# Apolipoprotein C-I (apoc1l), Danio rerio

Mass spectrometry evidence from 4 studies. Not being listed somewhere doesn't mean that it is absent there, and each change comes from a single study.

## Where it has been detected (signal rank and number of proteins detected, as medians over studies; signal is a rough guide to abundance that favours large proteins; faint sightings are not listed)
  larval trunk: no. 820 of 5700 (1 study)
  larva: no. 1400 of 3700 (2 studies, 200 to 2700)
  embryo: no. 4700 of 7700 (1 study)